# glutamic pyruvate transaminase (alanine aminotransferase) 2 (GPT2), Equus caballus

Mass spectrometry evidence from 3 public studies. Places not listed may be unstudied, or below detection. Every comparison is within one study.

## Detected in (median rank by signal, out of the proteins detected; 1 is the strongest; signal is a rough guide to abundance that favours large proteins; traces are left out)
- right ventricle — no. 960 of 4600 (1 study)
- left ventricle — no. 940 of 3600 (2 studies, 860 to 1000)
- right atrium — no. 1100 of 3900 (2 studies)
- left atrium — no. 1300 of 3100 (3 studies, 1000 to 1300)